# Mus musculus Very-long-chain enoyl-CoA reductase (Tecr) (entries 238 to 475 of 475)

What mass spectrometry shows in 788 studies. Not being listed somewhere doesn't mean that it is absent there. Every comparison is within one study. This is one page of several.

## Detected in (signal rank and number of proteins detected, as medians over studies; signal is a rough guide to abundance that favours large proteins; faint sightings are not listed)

- gonadal white adipose tissue	no. 690 of 1000 (1 study)
- intestinal villus	no. 680 of 1000 (1 study)
- activated B cells	no. 1900 of 7800 (2 studies, 1400 to 2400)
- right ventricle	no. 1500 of 4900 (3 studies, 1100 to 1800)
- bone marrow pro/pre-B cells	no. 1400 of 4200 (1 study)
- oocytes	no. 1300 of 3600 (5 studies, 260 to 1700)
- superior mesenteric artery	no. 1100 of 2400 (1 study)
- hippocampal graft (Homo sapiens with Mus musculus)	no. 1900 of 7600 (1 study)
- naive CD4+ T cells	no. 1400 of 3800 (3 studies, 1100 to 2100)
- MPC3 cells	no. 1100 of 2500 (1 study)
- bEnd.3 cells	no. 1600 of 5300 (2 studies)
- saliva	no. 1200 of 2700 (1 study)
- olfactory bulb	no. 1400 of 3600 (3 studies, 1200 to 1900)
- pericytes	no. 1600 of 5000 (1 study)
- embryo head	no. 1900 of 7400 (1 study)
- striatum	no. 1700 of 5400 (8 studies, middle half 1200 to 1800)
- cortex	no. 1300 of 3400 (4 studies, 420 to 1700)
- bone marrow-derived macrophages (Mus musculus with Mycobacterium avium)	no. 1100 of 2100 (1 study)
- naive CD8+ T cells	no. 1600 of 4700 (2 studies, 1400 to 1800)
- cecum	no. 1500 of 4200 (1 study)
- lacrimal gland	no. 890 of 1500 (1 study)
- motor cortex	no. 1100 of 2100 (1 study)
- dentate gyrus granule cell layer	no. 1500 of 3700 (1 study)
- muscle satellite cells	no. 1200 of 2700 (1 study)
- cortical projection neurons	no. 910 of 1400 (1 study)
- lung adenocarcinoma cells	no. 1800 of 5500 (1 study)
- spermatogonia	no. 1900 of 5900 (2 studies, 1200 to 2500)
- Ba/F3 cells	no. 1800 of 5300 (2 studies, 1100 to 2500)
- suprachiasmatic nucleus	no. 960 of 1500 (1 study)
- mini-oocytes	no. 2000 of 6000 (1 study)
- Purkinje cells	no. 1300 of 2600 (1 study)
- Pfa1 embryonic fibroblasts	no. 1100 of 1900 (1 study)
- activated splenocytes	no. 1800 of 5000 (1 study)
- kidney medullary cells	no. 1700 of 4200 (1 study)
- Pfa1 cells	no. 1700 of 4100 (1 study)
- cortical cultures	no. 1800 of 4200 (1 study)
- monocytic MDSCs	no. 1200 of 1900 (1 study)
- liver sinusoidal endothelial cells	no. 2200 of 6500 (1 study)
- blastocyst	no. 2000 of 5100 (2 studies, 1500 to 2400)
- lens fiber cells	no. 1300 of 2300 (1 study)
- lung tumor	no. 2000 of 5000 (2 studies, 1600 to 2300)
- lung tumor-derived cells	no. 1300 of 2000 (1 study)
- midbrain	no. 2100 of 5100 (1 study)
- liver endothelial cells	no. 1900 of 4100 (1 study)
- nucleus accumbens	no. 2100 of 5400 (1 study)
- mesangial cells	no. 1700 of 3500 (1 study)
- NCU10K cells	no. 1800 of 3600 (1 study)
- Th17 cells	no. 2000 of 4600 (2 studies, 1600 to 2500)
- cortical cultures (Mus musculus with Human alphaherpesvirus 1)	no. 2000 of 4100 (1 study)
- glomerular endothelial cells	no. 1900 of 4000 (1 study)
- activated T cells	no. 1500 of 2300 (1 study)
- RAW264.7 cells (Mus musculus with Streptococcus suis)	no. 1700 of 2800 (1 study)
- B16 cells	no. 2400 of 5600 (1 study)
- full-grown oocytes	no. 1900 of 3400 (1 study)
- cortical neurons (Mus musculus with West Nile virus)	no. 2300 of 4800 (1 study)
- oocytes and preimplantation embryos	no. 1700 of 2600 (1 study)
- peritoneal exudate cells	no. 2400 of 4700 (1 study)
- peritoneal mast cells	no. 2400 of 4700 (1 study)
- lung fibroblasts	no. 3000 of 7100 (1 study)
- activated CD4+ T cells	no. 2500 of 4600 (2 studies, 2400 to 2500)
- round spermatids	no. 3000 of 6100 (2 studies, 2800 to 3100)
- preCFU-E bone marrow progenitors	no. 2600 of 4400 (1 study)
- preMegE bone marrow progenitors	no. 2600 of 4200 (1 study)
- LLC cells	no. 3100 of 5500 (1 study)
- dentate gyrus	no. 2900 of 4700 (1 study)
- neocortex	no. 3100 of 5100 (1 study)
- ML-1 cells	no. 4500 of 7000 (1 study)

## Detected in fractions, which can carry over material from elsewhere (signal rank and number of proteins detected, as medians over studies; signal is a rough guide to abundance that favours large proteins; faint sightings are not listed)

- B16-F10 cells, protein aggregates	no. 14 of 1400 (1 study)
- GT1-7 cells, light organelle pellet	no. 110 of 3500 (1 study)
- pluripotent stem cells, chromatin	no. 160 of 5600 (1 study)
- GT1-7 cells, mitochondria	no. 150 of 3400 (1 study)
- C2C12 cells, nucleus	no. 270 of 5800 (1 study)
- brown adipocytes, mitochondria	no. 230 of 3200 (1 study)
- adipocytes, extracellular vesicles	no. 190 of 1800 (1 study)
- bone marrow, membranes	no. 410 of 8500 (1 study)
- mesothelial cells, membranes	no. 360 of 6000 (1 study)
- brain microvessels, microvascular fragments	no. 450 of 9100 (1 study)
- liver, nuclear extract	no. 400 of 6500 (1 study)
- lung, extracellular vesicles	no. 280 of 2600 (1 study)
- embryonic stem cells, nucleus	no. 450 of 6700 (1 study)
- skeletal muscle, insoluble fraction	no. 240 of 1800 (1 study)
- neocortex, polysomes	no. 260 of 2000 (1 study)
- skeletal muscle, integral membranes	no. 200 of 1100 (1 study)
- J774 macrophages, light membranes	no. 360 of 3100 (1 study)
- liver, cytoplasm	no. 540 of 6600 (1 study)
- brown adipose tissue, mitochondria	no. 440 of 4300 (1 study)
- brain, pericentric heterochromatin	no. 360 of 2800 (1 study)
- skeletal muscle, soluble fraction	no. 380 of 3100 (1 study)
- small intestinal epithelial cells, membranes	no. 550 of 6400 (1 study)
- inferior colliculus, synaptosome-enriched P2 fraction	no. 490 of 4700 (1 study)
- gonadal white adipocytes, culture medium	no. 600 of 6900 (1 study)
- liver, mitochondria	no. 370 of 2300 (4 studies, 120 to 460)
- cortical neuron soma, soma	no. 600 of 5800 (1 study)
- C2C12 cells, cytoplasm	no. 660 of 6900 (1 study)
- brain, extracellular vesicles	no. 400 of 2500 (2 studies, 330 to 470)
- urinary bladder, integral membranes	no. 350 of 1800 (1 study)
- induced regulatory T cells, cell surface	no. 410 of 2400 (1 study)
- gastrocnemius muscle, soluble fraction	no. 570 of 4300 (1 study)
- heart, decellularized extracellular matrix	no. 470 of 2600 (1 study)
- pancreas, extracellular matrix-enriched fraction	no. 320 of 1200 (1 study)
- kidney, integral membranes	no. 390 of 1700 (1 study)
- liver, membranes	no. 580 of 3500 (1 study)
- neocortex, 80S ribosomes	no. 470 of 2200 (1 study)
- liver, pericentric heterochromatin	no. 470 of 2100 (1 study)
- forebrain, integral membranes	no. 460 of 1900 (1 study)
- stem cells, chromatin	no. 680 of 4300 (1 study)
- spleen, integral membranes	no. 500 of 2200 (1 study)
- frontal cortex, synaptosomes	no. 580 of 3000 (1 study)
- brain and spinal cord, myelin	no. 720 of 4400 (1 study)
- lung, nuclear extract	no. 950 of 7400 (1 study)
- hippocampus, synaptosomes	no. 890 of 6400 (2 studies, 820 to 970)
- cerebral cortex, synaptosomes	no. 900 of 6400 (2 studies, 890 to 910)
- lung, integral membranes	no. 520 of 2200 (1 study)
- striatum, synaptosomes	no. 1000 of 7800 (1 study)
- intestine, integral membranes	no. 500 of 1900 (1 study)
- intestinal organoids, mitochondria	no. 620 of 2700 (1 study)
- hippocampus, autophagic vesicles	no. 520 of 1800 (1 study)
- cortical neurons, membranes	no. 540 of 1900 (1 study)
- T-cell blasts, exosomes	no. 700 of 3100 (1 study)
- cerebral cortex, cytosol	no. 1200 of 8200 (1 study)
- spinal cord, insoluble fraction	no. 800 of 3800 (1 study)
- embryonic stem cells, nuclear extract	no. 820 of 3800 (1 study)
- cortical neuron neurites, neurites	no. 920 of 4500 (1 study)
- embryonic stem cells, mitotic chromosomes	no. 760 of 3100 (1 study)
- hepatic stellate cells, membranes	no. 860 of 3900 (1 study)
- bone marrow-derived dendritic cells, phagosomes	no. 670 of 2300 (1 study)
- liver, nucleus	no. 740 of 2800 (1 study)
- brain, synaptic vesicles	no. 800 of 3100 (1 study)
- tail tendon, soluble fraction	no. 760 of 2500 (1 study)
- heart, mitochondria	no. 840 of 3000 (1 study)
- epiblast stem cells, chromatin	no. 990 of 4000 (1 study)
- striatum, synaptic membranes	no. 870 of 3000 (1 study)
- kidney, nuclear extract	no. 1400 of 7200 (1 study)
- brain, membranes	no. 1000 of 4000 (2 studies, 800 to 1300)
- hippocampus, cytosol	no. 1400 of 7800 (1 study)
- brain, nucleus	no. 910 of 3100 (1 study)
- embryonic stem cells, chromatin	no. 1100 of 4200 (3 studies, 760 to 1600)
- retina, membranes	no. 1100 of 4200 (1 study)

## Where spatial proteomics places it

- endoplasmic reticulum	cortical neurons, kidney, liver, tibialis anterior muscle
- endoplasmic reticulum and golgi apparatus	E14TG2a cells

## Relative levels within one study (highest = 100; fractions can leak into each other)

- left atrium 100, right atrium 84, right ventricle 60, left ventricle 43
- liver 100, kidney 50, brain 43
- kidney 100, spleen 58, thymus 55, lung 36
- cultured microglia 100, microglia 79, BV-2 cells 48
- liver 100, kidney 62, brain 43
- gonadal adipose tissue 100, subcutaneous white adipose tissue 99, lung 72, skeletal muscle 70, down to heart 21
- dorsal root ganglion 100, dorsal spinal cord 84, paw skin 68, sciatic nerve 19
- fractions of neural stem cells: nucleus 100, whole 84, cytosol 21
- fractions of 4T1 cells: blebbisomes 100, 2800 g pellet 54, large extracellular vesicles 38, motile vesicles 32, down to small extracellular vesicles 4

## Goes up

- obese vs lean mice, ultracentrifugation-isolated AdEVs, in adipocyte-derived extracellular vesicles from epididymal white adipose tissue of male C57BL/6J mice, isolated by ultracentrifugation: 2x (n=4)
- obese vs lean mice, SEC-isolated AdEVs, in adipocyte-derived extracellular vesicles from epididymal white adipose tissue of male C57BL/6J mice, isolated by size-exclusion chromatography: 3.2x (n=4)
- anti-CD40 + IL-4 (40 h) vs naive, in B cells purified from lymph nodes of adult C57BL/6 mice: 2.2x (n=3)
- anti-IgM + anti-CD40 + IL-4 (40 h) vs naive, in B cells purified from lymph nodes of adult C57BL/6 mice: 2.1x (n=3)
- anti-IgM + IL-4 (40 h) vs naive, in B cells purified from lymph nodes of adult C57BL/6 mice: 1.9x (n=3)
- Compound 27 Elovl1 inhibitor (7 days) vs vehicle, in membrane fraction of bone marrow cells from INR leukemic mice co-cultured with bone marrow endothelial cells: 1.6x (n=3)
- repetitive mild closed head injury with vehicle vs naive uninjured, in brain of adult male C57BL/6 mice: 2.3x (n=4)
- Igf2 GGCT motif deletion vs wild type, in C2C12 mouse myoblast cell lysates: 3.9x
- CYLD-deficient vs wild-type, day 3 of reprogramming, in mouse embryonic fibroblasts and early iPSC colonies during reprogramming with Yamanaka factors: 1.8x (n=3)
- Lonp1 siRNA knockdown (48 h) vs non-targeting siRNA, in immortalized mouse embryonic fibroblasts: 2x (n=3)
- Clpp knockout plus Lonp1 knockdown vs control, in immortalized mouse embryonic fibroblasts: 1.5x (n=3)
- Klhl13 and Dusp9 heterozygous deletion vs XX wild type, in female 1.8 XX mouse embryonic stem cells: 2.4x (n=6)
- 2i + LIF medium vs serum + LIF medium, in 46C mouse embryonic stem cells: 1.6x (n=2)
- DEN-induced tumor vs nontumor tissue of DEN-treated mice, in mitochondria isolated from liver of adult C3H/HeJ mice: 2.7x (n=9)
- lanifibranor (30 mg/kg, 21 days) vs vehicle, in liver of female Lal-/- (lysosomal acid lipase-deficient) mice: 1.8x (n=4)
- IgE, IL-4 and IL-33 vs untreated, in cultured primary mouse mast cells: 2.2x (n=4)
- osmotic stress (sucrose 450 mosm/L, 24 h) vs control medium, both mock transfected, in mouse embryonic fibroblast (MEF) cells: 1.5x (n=5)
- Ndufs4 knockout vs non-targeting control, in allograft tumors of mouse melanoma cells grown in C57BL/6 mice: 1.4x (n=4)
- APP NL-G-F knock-in vs wild type, 12 months old, in CD11b-positive microglia isolated from cerebrum of mice: 1.6x (n=3)
- E15.5 vs E14, in neocortex lysate of CD-1 mice: 2.3x (n=3)
- valinomycin vs vehicle, in mouse NIH-3T3 fibroblasts: quantified only in Valinomycin (n=3)
- beta-cell Atg7 knockout vs littermate control, in islets of Langerhans from young adult mice: 1.5x (n=3)
- 24 h 2D culture of primary hepatocytes vs whole liver, in primary hepatocytes isolated from liver of adult male C57BL/6NTac mice and 2D-cultured vs liver of adult male C57BL/6NTac mice: 2.4x (n=8)
- ERK inhibitor (24 h) vs DMSO, in primary myoblasts isolated from mouse gastrocnemius muscle and expanded in culture: 1.7x (n=3)
- cold (5 °C) vs thermoneutral (30 °C), 3 weeks, in subcutaneous white adipose tissue of male C57BL/6J mice: 2.4x (n=5)
- NHWD870 (4 mg/kg, 3 weeks) vs untreated, in testis of six-week-old male C57 mice: 1.3x (n=3)

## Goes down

- high-fat diet vs normal chow diet, in interscapular brown adipose tissue of mice: 1.5x (n=4)
- Emc3 knockout vs floxed control, in brown adipose tissue of mice: 1.6x (n=3)
- FOXK1 overexpression vs empty vector, both activated with CD3/CD28 for 24 h, in primary CD4+ T cells from mice transduced with a Foxk1 vector vs primary CD4+ T cells from mice transduced with an empty vector: 1.6x (n=4)
- Tmed10 knockout vs non-targeting control sgRNA, in anti-CD3-activated CD8 T cells from spleens of OT-I/Cas9 mice, expanded in culture: 1.7x (n=6)
- DSS colitis day 10 vs healthy, in decellularized extracellular matrix of colon from mice: 2x (n=5)
- serum/LIF steady state vs 2iL ground state, in mouse E14Tg2a embryonic stem cells: 2.1x (n=3)
- 2iL to serum/LIF for 1 day vs 2iL, in mouse E14Tg2a embryonic stem cells: 1.7x (n=3)
- 2iL to serum/LIF for 3 days vs 2iL, in mouse E14Tg2a embryonic stem cells: 1.6x (n=3)
- 4 weeks high-fat diet then 4 weeks chow vs 8 weeks regular chow, in epididymal visceral white adipose tissue of mice: 2.3x (n=5)
- medium from Atg7 knockout adipocytes vs medium from wild type adipocytes, both on high-fat diet, in medium conditioned for 24 h by gonadal white adipose tissue adipocytes from high-fat-diet-fed mice: 2.2x (n=4)
- unilateral ureteral obstruction vs sham operation, in kidney of adult mice: 1.9x (n=5)
- CCl4 vs olive oil control, in liver of male C57BL/6 mice: 1.4x (n=3)
- liver-specific Lonp1 knockout vs wild type, in liver of mice: 2.1x (n=3)
- MARCH1 overexpression vs control vector, in cell-surface proteins captured from mouse M1 myeloid leukemia cells: 1.7x (n=5)
- siRNA knockdown vs negative control siRNA, in cultured NG2-positive pericytes from mouse skin: 1.5x (n=3)
- Psmb7 knockout vs ROSA control knockout, untreated, in RAW264.7-Dox-Cas9 mouse macrophage cells with Cas9 induced by doxycycline: 1.9x (n=3)
- Psmb7 knockout vs ROSA control knockout, both stimulated with LPS, in RAW264.7-Dox-Cas9 mouse macrophage cells with Cas9 induced by doxycycline: 2.7x (n=3)
- 14-week-old vs 4-week-old females, in sciatic nerve of C57BL/6J mice: 1.6x (n=3)
- spared nerve injury vs sham surgery, 14 days after, in sciatic nerve of 4-week-old male mice: 1.6x (n=6)
- imiquimod with vehicle gel vs vehicle gel only, in back skin of adult mice: 1.7x (n=6)

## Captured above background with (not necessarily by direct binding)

- anti-RBM5 mouse antibody pull-down vs no-antibody control, R6/2 model, in brain tissue of wild-type and R6/2 Huntington's disease model mice, co-immunoprecipitation: quantified only in HD RBM5 mouse Ab (n=4)
- UV cross-linked vs non-cross-linked, wild type, in RNA-bound peptides from brain cells of 12-week-old wild-type and R6/2 Huntington's disease model mice: quantified only in WT UV (n=5)
- UV cross-linked vs non-cross-linked, R6/2 model, in RNA-bound peptides from brain cells of 12-week-old wild-type and R6/2 Huntington's disease model mice: 8.2x (n=5)
- Twinkle-K320E-APEX2 vs empty vector, in APEX2 proximity-labelling streptavidin pull-downs from mouse C2C12 myoblasts: 2.6x (n=3)
- CD5-OST pull-down vs wild-type control pull-down, anti-CD3 and anti-CD4 stimulation for 120 s, in Strep-Tactin pull-downs from short-term expanded primary CD4+ T cells of mice: 5.3x (n=3)
- CD3ζ-OST pull-down vs untagged control, both stimulated with N4 for 30 s, in Strep-Tactin pull-downs from short-term expanded OT-I CD8+ T cells of mice: 2.6x (n=3)
- TUBA4A pull-down vs GFP alone, in affinity pull-downs from cultured mouse cells: 4.2x (n=8)
- AMPK-alpha pull-down vs normal IgG pull-down, after sham injury, in immunoprecipitates from lysed sciatic dorsal root ganglia of adult mice: 2.4x (n=2)
- hydroxylamine-treated vs no-hydroxylamine control, untreated cells, in acyl-biotin exchange pull-downs from immortalized mouse bone marrow-derived macrophages: quantified only in untreated HA+ (n=3)
- hydroxylamine-treated vs no-hydroxylamine control, LPS-stimulated cells, in acyl-biotin exchange pull-downs from immortalized mouse bone marrow-derived macrophages: 4.3x (n=3)
- RACK2 pull-down vs beads without RACK2, in pull-downs with avidin beads from mouse liver lysate: 3.7x (n=2)
- anti-Z-AAT immunoprecipitation in PiZ mice vs in wild-type mice, in anti-human alpha-1 antitrypsin immunoprecipitates from livers of male C57BL/6J mice: 2.3x (n=4)
- Pdzd8-3xHA knock-in pull-down vs wild-type (untagged) pull-down, in anti-HA pull-downs from neocortex of postnatal day 10 mice: 10x (n=3)
- 3XFLAG-TAZ pull-down vs 3XFLAG-Ruby pull-down, in anti-FLAG pull-downs from conditionally immortalized mouse podocytes (hsMPs) expressing 3XFLAG-tagged protein: quantified only in TAZ bait (n=5)
- B2 SINE 5' fragment RNA pull-down vs biotin-only pull-down, in sciatic nerve axoplasm of mice, pulled down with biotinylated RNA: 3.7x (n=3)
- B2 SINE 3' fragment RNA pull-down vs biotin-only pull-down, in sciatic nerve axoplasm of mice, pulled down with biotinylated RNA: 3.1x (n=3)

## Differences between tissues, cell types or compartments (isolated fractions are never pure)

- MoVes vs small EVs, in extracellular vesicles from mouse 4T1 breast cancer cells: 8.4x higher (n=3)
- GFP-positive interneurons vs GFP-negative cells, both sham, in Mus musculus: 1.7x lower (n=6)
- dentate gyrus granule cells vs CA pyramidal cells, in Mus musculus: 1.8x lower (n=2)
- kidney vs brain, in Mus musculus: 1.4x higher (n=2)
- kidney vs liver, ZT4, in Mus musculus nuclear extract: 3.6x lower (n=3)
- kidney vs liver, ZT7, in Mus musculus nuclear extract: 4x lower (n=3)
- left atrium vs left ventricle, in heart tissue of mice: 2.4x higher (n=3)
- liver vs brain, in Mus musculus: 2.3x higher (n=2)
- lung vs kidney, in Mus musculus: 2.9x lower (n=3)
- lung vs liver, in Mus musculus membranes: 3.3x lower (n=3)
- lung vs liver, ZT7, in Mus musculus nuclear extract: 3.7x lower (n=3)
- nucleus vs cytosol, in mouse neural stem cells: 4.7x higher (n=4)
- podocytes vs endothelial cells, in Mus musculus: 1.7x higher (n=5)
- type IIb vs type I fibers, in myosin-heavy-chain-immunolabeled, laser-microdissected skeletal muscle fibers from soleus and tibialis anterior of wild-type mice: 3.3x higher (n=15)
- type IIx vs type I fibers, in myosin-heavy-chain-immunolabeled, laser-microdissected skeletal muscle fibers from soleus and tibialis anterior of wild-type mice: 1.6x higher (n=13)
- type IIx vs type IIb fibers, in myosin-heavy-chain-immunolabeled, laser-microdissected skeletal muscle fibers from soleus and tibialis anterior of wild-type mice: 1.8x lower (n=13)
- TIS vs parental cell lysate, in Mus musculus T-cell blasts: 3.4x lower (n=3)
- exosomes vs parental cell lysate, in Mus musculus T-cell blasts: 1.8x higher (n=3)
- exosomes vs parental cell lysate, in Mus musculus T-cell blasts: 3.9x lower (n=3)
- CD8+ vs CD4+ T-cell blast lysate, in Mus musculus T-cell blasts: 1.5x lower (n=3)

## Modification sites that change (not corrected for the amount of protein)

- S58 phosphorylation (Q9CY27): dexamethasone vs untreated, both unstimulated, in mouse 3T3-L1 adipocytes differentiated in culture: 2.3x lower (n=4)
- S58 phosphorylation (Q9CY27): TNF vs untreated, both unstimulated, in mouse 3T3-L1 adipocytes differentiated in culture: 1.8x lower (n=4)
- S58 phosphorylation (Q9CY27): ruxolitinib and EPO vs EPO alone, wild-type JAK2, in mouse Ba/F3 pro-B cells expressing JAK2: 2.1x lower (n=4)
- S58 phosphorylation (Q9CY27): high KCl (56 mM, 5 min) vs low KCl (5.6 mM, 5 min), in cultured hippocampal neurons from mouse embryos (DIV21): 1.5x higher (n=4)
- S58 phosphorylation (Q9CY27): pilocarpine-induced status epilepticus vs mock treatment, both 4 h after, diazepam given to both, in hippocampus of adult male C57BL/6N mice: 1.4x lower (n=4)
- S58 phosphorylation (Q9CY27): 32 °C vs 37 °C, both in 350 mOsm/l medium, in quiescent primary lung fibroblasts from mice, grown to confluence in culture: 1.6x lower (n=2)